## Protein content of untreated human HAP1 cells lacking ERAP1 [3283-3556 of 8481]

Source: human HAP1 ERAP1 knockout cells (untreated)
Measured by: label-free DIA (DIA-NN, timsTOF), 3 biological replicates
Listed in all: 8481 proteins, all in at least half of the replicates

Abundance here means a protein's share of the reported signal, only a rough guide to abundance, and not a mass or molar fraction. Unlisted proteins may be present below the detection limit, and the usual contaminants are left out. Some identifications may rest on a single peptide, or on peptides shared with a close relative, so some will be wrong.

FOXRED1: 58 ppm; RWDD4: 58 ppm; CHD7: 58 ppm; QPCTL: 57 ppm; S100A11: 57 ppm; MSTO1: 57 ppm; UPF2: 57 ppm; FBXW9: 57 ppm; ARIH2: 57 ppm; RPF1: 57 ppm; TSEN34: 57 ppm; FARP1: 57 ppm; CFAP97: 57 ppm.
OGDHL: 57 ppm; RECQL4: 57 ppm; EZH2: 57 ppm; STRN4: 57 ppm; ACOT13: 57 ppm; SUDS3: 57 ppm; APP: 57 ppm; CUX1: 57 ppm; POLG: 57 ppm; MYO6: 57 ppm; MARK3: 57 ppm; ELAVL2: 57 ppm; CMSS1: 57 ppm.
LRRC57: 57 ppm; IRF3: 57 ppm; RNF181: 57 ppm; LIMD1: 57 ppm; DTL: 57 ppm; TRRAP: 57 ppm; CUL7: 57 ppm; ADPRS: 57 ppm; ATP2C1: 57 ppm; MAN1A1: 57 ppm; VPS39: 57 ppm; MGAT2: 57 ppm; ARIH1: 57 ppm.
PCF11: 57 ppm; VAC14: 57 ppm; EIF2AK4: 57 ppm; DPP9: 57 ppm; EP400: 57 ppm; FAM3C: 57 ppm; SRPK2: 57 ppm; ARFIP1: 57 ppm; GRK6: 57 ppm; SACS: 57 ppm; RBPMS2: 57 ppm; CARNMT1: 57 ppm; PAPOLG: 57 ppm.
MTFR1: 57 ppm; TOPBP1: 57 ppm; ZNF622: 57 ppm; WASH3P/WASH2P: 57 ppm; DCAKD: 57 ppm; LRP1: 57 ppm; PDCD2: 57 ppm; HSD17B8: 57 ppm; MAX: 57 ppm; MRPL57: 56 ppm; FKBP2: 56 ppm; INTS14: 56 ppm; CLN6: 56 ppm.
PPIE: 56 ppm; TIGAR: 56 ppm; MTOR: 56 ppm; PISD: 56 ppm; DCUN1D1: 56 ppm; GNG12: 56 ppm; TXNL4A: 56 ppm; NDFIP1: 56 ppm; RUSF1: 56 ppm; MRPL3: 56 ppm; FTL: 56 ppm; TMEM209: 56 ppm; YJU2: 56 ppm.
TRIM22: 56 ppm; FNTA: 56 ppm; ORC2: 56 ppm; CWC15: 56 ppm; EIF1AD: 56 ppm; NECAP1: 56 ppm; TADA3: 56 ppm; ANKLE2: 56 ppm; EPS15: 56 ppm; ECT2: 56 ppm; TRIM9: 56 ppm; CDC42BPB: 56 ppm; POM121: 56 ppm.
NSUN6: 56 ppm; RABAC1: 56 ppm; DERL1: 56 ppm; SCML2: 56 ppm; ABHD10: 56 ppm; UTP23: 56 ppm; CUL5: 56 ppm; NEMF: 56 ppm; SCLY: 56 ppm; PBX2: 56 ppm; COPRS: 56 ppm; GNL3L: 56 ppm; CWC25: 56 ppm.
NDC1: 56 ppm; PTPN12: 56 ppm; MAP7: 56 ppm; OSTF1: 55 ppm; PIP5K1A: 55 ppm; MED20: 55 ppm; PPP2R1B: 55 ppm; GCAT: 55 ppm; NDUFAF7: 55 ppm; DUS3L: 55 ppm; KIF15: 55 ppm; ZNF579: 55 ppm; WDR11: 55 ppm.
EPB41L5: 55 ppm; ZBED1: 55 ppm; EPN1: 55 ppm; AP3S1: 55 ppm; GUSB: 55 ppm; HELZ: 55 ppm; TOM1: 55 ppm; DAGLB: 55 ppm; EIF4E2: 55 ppm; SH3GLB1: 55 ppm; THAP11: 55 ppm; AGPAT1: 55 ppm; ALG8: 55 ppm.
NOM1: 55 ppm; CCDC137: 55 ppm; HAUS4: 55 ppm; DCTN6: 55 ppm; TRIM33: 55 ppm; USF2: 55 ppm; PPIL3: 55 ppm; DNAJC3: 55 ppm; WIPF3: 55 ppm; NT5C3A: 55 ppm; PDZD11: 55 ppm; DNAJC13: 55 ppm; PPP1R18: 55 ppm.
UBAP1: 55 ppm; SRGAP2: 55 ppm; AEBP2: 55 ppm; CDK5RAP1: 55 ppm; GLE1: 55 ppm; TRAPPC1: 55 ppm; SLC25A19: 55 ppm; GOLGA2: 55 ppm; TRAPPC8: 55 ppm; KMT2D: 55 ppm; ATG16L1: 55 ppm; LGR4: 55 ppm; ATAD5: 55 ppm.
KATNA1: 55 ppm; OCC1: 55 ppm; PAPSS2: 55 ppm; MTPAP: 55 ppm; TAX1BP3: 55 ppm; YEATS4: 55 ppm; SPRYD4: 55 ppm; SPDL1: 55 ppm; RBBP9: 55 ppm; TFB1M: 55 ppm; DDI2: 55 ppm; PREPL: 55 ppm; STAU2: 55 ppm.
RPP38: 54 ppm; ZNF318: 54 ppm; TPMT: 54 ppm; ZFPL1: 54 ppm; PTP4A1: 54 ppm; MRPL20: 54 ppm; RABGGTA: 54 ppm; CMC2: 54 ppm; INTS4: 54 ppm; SAP130: 54 ppm; UACA: 54 ppm; NR2F6: 54 ppm; ATP5PF: 54 ppm.
YIPF3: 54 ppm; NME3: 54 ppm; TIMM29: 54 ppm; ACTR5: 54 ppm; PLXNB2: 54 ppm; CACNA2D1: 54 ppm; CDC16: 54 ppm; PRR36: 54 ppm; ERC1: 54 ppm; RAB33B: 54 ppm; TBC1D1: 54 ppm; SEC61G: 54 ppm; PSEN1: 54 ppm.
CDKN2AIP: 54 ppm; CARS2: 54 ppm; SRXN1: 54 ppm; SKP2: 54 ppm; ZC3H18: 54 ppm; IQGAP2: 54 ppm; MMGT1: 54 ppm; MRPL47: 54 ppm; SCAMP3: 54 ppm; GTPBP3: 54 ppm; NAP1L5: 54 ppm; SLC16A10: 54 ppm; GPC1: 54 ppm.
H1-3: 54 ppm; CNOT11: 54 ppm; SEC24D: 54 ppm; PSME3IP1: 54 ppm; ARAP1: 54 ppm; EDEM3: 54 ppm; TUBGCP3: 54 ppm; KIF1B: 54 ppm; TBC1D4: 54 ppm; ZMIZ2: 54 ppm; HYPK: 54 ppm; SUMO1: 54 ppm; HOOK3: 53 ppm.
RGPD4: 53 ppm; DDB2: 53 ppm; GSK3A: 53 ppm; NDUFB9: 53 ppm; FAM98A: 53 ppm; RNF7: 53 ppm; NABP2: 53 ppm; NECTIN2: 53 ppm; MCU: 53 ppm; VRK3: 53 ppm; TMED7: 53 ppm; DCP2: 53 ppm; UBE4A: 53 ppm.
PLS1: 53 ppm; C15orf61: 53 ppm; PHF8: 53 ppm; PATL1: 53 ppm; RPRD2: 53 ppm; PDF: 53 ppm; CEP290: 53 ppm; CTDP1: 53 ppm; VPS72: 53 ppm; MTMR2: 53 ppm; BTAF1: 53 ppm; NEK7: 53 ppm; TDP2: 53 ppm.
TTN: 53 ppm; DHX38: 53 ppm; WASF1: 53 ppm; IFRD2: 53 ppm; CAMSAP2: 53 ppm; DNAJC19: 53 ppm; FHL2: 53 ppm; COPS7A: 53 ppm; PDLIM7: 53 ppm; ATP6V0A1: 53 ppm; CDCA2: 53 ppm; PSME4: 53 ppm; CEP85: 53 ppm.
XRCC4: 53 ppm; CWC27: 53 ppm; CHMP1B: 53 ppm; MGMT: 53 ppm; NBAS: 53 ppm; ITGA6: 53 ppm; NECAP2: 53 ppm; FGFR1: 53 ppm; GPN1: 53 ppm; RPAIN: 53 ppm; TMEM205: 53 ppm; SETD7: 53 ppm; PPWD1: 53 ppm.
DOHH: 53 ppm.